Title: Metabolites detected in cecal content of antibiotic-treated C57BL/6 mice 12 hours after Clostridioides difficile challenge [1-268 of 536]

C57BL/6 mice were made susceptible to C. difficile by five days of cefoperazone in drinking water followed by a two-day washout. They were then gavaged with spores of the toxigenic strain VPI 10463, and cecal content was collected 12 hours later for untargeted liquid chromatography–mass spectrometry of small molecules and lipids.

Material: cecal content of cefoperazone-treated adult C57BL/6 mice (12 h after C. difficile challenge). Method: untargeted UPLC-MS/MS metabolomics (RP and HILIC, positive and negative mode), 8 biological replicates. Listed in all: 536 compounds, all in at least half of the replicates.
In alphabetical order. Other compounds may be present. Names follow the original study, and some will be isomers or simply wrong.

  1,5-Anhydroglucitol
  1-(3-Aminopropyl)-2-pyrrolidone
  1-Kestose
  1-Methyladenine
  1-Methylguanine
  1-Methylhistidine
  1-Methylimidazoleacetic acid
  1-Methylnicotinamide
  1-Pyrroline-5-carboxylic acid
  10-Hydroxystearic acid
  12,13-DiHOME
  12-HETE | seen in 5 of 8
  13-HODE or 9-HODE
  15-Methylpalmitic acid
  17-Methylstearic acid
  2-Aminoadipic acid
  2-Aminobutyric acid
  2-Hydroxy-3-methylvaleric acid
  2-Hydroxybutyric acid or 2-Hydroxyisobutyric acid
  2-Hydroxydecanoic acid | seen in 5 of 8
  2-Hydroxyglutaric acid
  2-Hydroxyisocaproic acid
  2-Hydroxyisovaleric acid
  2-Hydroxypalmitic acid
  2-Hydroxystearic acid
  2-Keto-3-deoxygluconic acid
  2-Ketogluconic acid
  2-Ketogulonic acid | seen in 6 of 8
  2-Methylcitric acid or Homocitric acid | seen in 4 of 8
  2-Oxindole-3-acetic acid
  2-Oxoglutaric acid
  2-Quinolone
  3'-Sialyllactose | seen in 7 of 8
  3-(4-Hydroxyphenyl)lactic acid
  3-Carboxyadipic acid
  3-Dehydrocholic acid | seen in 5 of 8
  3-Deoxy-D-manno-octulosonic acid
  3-Hydroxy-3-methylglutaric acid
  3-Hydroxybutyric acid | seen in 4 of 8
  3-Hydroxydecanoic acid
  3-Hydroxydodecanoic acid
  3-Hydroxyhexadecanoic acid
  3-Hydroxyisobutyric acid | seen in 6 of 8
  3-Hydroxyoctanoic acid | seen in 5 of 8
  3-Hydroxypropylmercapturic acid
  3-Hydroxypyridine sulfate | seen in 6 of 8
  3-Hydroxysebacic acid
  3-Ketosphinganine | seen in 5 of 8
  3-Methyl-2-oxobutanoic acid
  3-Methyl-2-oxopentanoic acid
  3-Methylhistidine
  3-Phosphoglyceric acid | seen in 6 of 8
  3-Ureidopropionic acid
  4-Acetamidobutanoic acid
  4-Guanidinobutanoic acid
  4-Hydroxybenzoic acid
  4-Hydroxycinnamic acid
  4-Hydroxycinnamic acid sulfate
  4-Hydroxyglutamic acid | seen in 4 of 8
  4-Hydroxyhippuric acid
  4-Hydroxymandelic acid
  4-Hydroxyphenylpyruvic acid
  4-Methyl-2-oxopentanoic acid
  4-Pyridoxic acid
  5'-Methylthioadenosine
  5-Aminovaleric acid
  5-Hydroxylysine
  5-Methyl-2'-deoxycytidine
  5-Methyluridine | seen in 7 of 8
  7-Ketodeoxycholic acid | seen in 5 of 8
  7-Methylguanine
  7alpha-Hydroxy-3-oxo-4-cholestenoic acid
  8-Hydroxyguanine
  9,10-DiHOME
  Aconitic acid
  Adenine
  Adenosine
  ADMA or SDMA
  Afromosin
  Alanine
  Alanylleucine
  Allantoin
  alpha-Tocopherol
  alpha-Tocopherol acetate
  alpha-Tocotrienol
  Anserine
  Apigenin
  Arabinose
  Arabitol or Xylitol
  Arabonic acid or Xylonic acid
  Arginine
  Argininosuccinic acid
  Asparagine
  Aspartic acid
  Azelaic acid
  Behenic acid
  Benzoic acid
  beta-Alanine
  beta-Citrylglutamic acid
  beta-Guanidinopropionic acid | seen in 5 of 8
  beta-Muricholic acid
  beta-Sitosterol
  Betaine
  Bilirubin | seen in 6 of 8
  Biliverdin
  Biochanin A
  Caffeic acid sulfate
  cAMP | seen in 7 of 8
  Campesterol
  CAR 14:0
  CAR 14:1 | seen in 7 of 8
  CAR 16:0
  CAR 16:1
  CAR 18:0
  CAR 2:0
  CAR 3:0
  CAR 5:0
  CAR 8:0 | seen in 7 of 8
  CAR 8:0;DC
  Carboxyethyl-GABA
  Carnitine
  Carnosine
  Cer 18:0;O2/16:0
  Cer 18:1;O2/16:0
  Cer 18:1;O2/18:0 | seen in 5 of 8
  Chenodeoxycholic acid
  chiro-Inositol
  Cholest-4-en-3-one
  Cholesterol
  Cholic acid
  Cholic acid sulfate
  Choline
  Chrysoeriol
  cis-Urocanic acid
  Citraconic acid or Glutaconic acid
  Citric acid
  Citrulline
  CMP | seen in 7 of 8
  Coumaroylquinic acid
  Creatine
  Creatinine
  Cystathionine
  Cysteic acid
  Cysteine
  Cysteinesulfinic acid
  Cysteinylglycine
  Cystine
  Cytidine
  Cytosine
  Daidzein
  Daidzein sulfate
  Daidzin
  delta-Tocopherol
  Deoxyadenosine | seen in 7 of 8
  Deoxycarnitine
  Deoxycytidine
  Deoxyguanosine | seen in 7 of 8
  Deoxyinosine | seen in 7 of 8
  DG 16:0_18:1
  DG 16:0_18:2
  DG 16:0_18:3
  DG 16:0_20:4
  DG 16:1_18:2
  DG 18:1_18:2
  DG 18:2_18:2
  DG 18:2_18:3
  DG 34:3
  DGDG 16:0/18:2
  DGDG 18:2/18:2 | seen in 7 of 8
  Digalacturonic acid
  Dihydroorotic acid | seen in 7 of 8
  Dihydrothymine
  Dimethylglycine
  Dodecanedioic acid | seen in 4 of 8
  Ectoine
  EPA
  Ergothioneine
  Erythritol
  Erythronic acid
  Ethylmalonic acid
  FA 10:0
  FA 12:1
  FA 14:1
  FA 17:0
  FA 17:1
  FA 18:3
  FA 19:1 | seen in 5 of 8
  FA 20:0
  FA 20:1
  FA 20:2
  FA 22:1
  FA 22:2
  FA 22:5
  FA 7:0
  FA 8:0 | seen in 7 of 8
  Ferulic acid
  Ferulic acid 4-sulfate
  Feruloylputrescine
  Ferulylglycine
  Formiminoglutamic acid | seen in 7 of 8
  Formononetin
  Fructose
  Fumaric acid
  GABA
  Galactaric acid
  Galactonic acid
  gamma-Glutamyl-epsilon-lysine
  gamma-Glutamylalanine
  gamma-Glutamylcysteine
  gamma-Glutamylglutamic acid
  gamma-Glutamylglycine
  gamma-Glutamylhistidine
  gamma-Glutamylisoleucine
  gamma-Glutamylleucine
  gamma-Glutamylmethionine
  gamma-Glutamylphenylalanine
  gamma-Glutamyltryptophan
  gamma-Glutamyltyrosine
  gamma-Glutamylvaline
  gamma-Tocopherol or beta-Tocopherol
  Genistein
  Gentisic acid
  Glucaric acid
  Gluconic acid
  Glucose
  Glucuronic acid
  Glutamic acid
  Glutamic acid 5-methyl ester
  Glutamine
  Glutaminylleucine
  Glutaric acid
  Glutarylcarnitine
  Glyceric acid
  Glycerol
  Glycerol 3-phosphate
  Glycerophosphocholine
  Glycerophosphoethanolamine
  Glycerophosphoglycerol
  Glycerophosphoinositol
  Glycine
  Glycitein
  Glycitin
  Glycylisoleucine
  Glycylleucine
  Glycylvaline
  Guanidinosuccinic acid
  Guanidoacetic acid
  Guanine
  Guanosine | seen in 6 of 8
  Gulonic acid
  Heme
  Hexadecanedioic acid
  Histamine
  Histidine
  Histidylalanine | seen in 7 of 8
  Homocitrulline
  Hyodeoxycholic acid | seen in 5 of 8
  Hypotaurine
  Hypoxanthine
  Imidazoleacetic acid
  Imidazolelactic acid
  Imidazolepropionic acid
  Indolelactic acid
  Inosine | seen in 5 of 8
  Isobutyrylglycine
  Isocitric lactone
  Isoleucine
  Isoleucylglycine

The list is unordered, so it records what was detected rather than how much. 5-Aminovaleric acid, the product of proline reduction in Stickland fermentation that C. difficile performs, is among the detected compounds, alongside host bile acids and chow-derived soy isoflavones and soyasaponins.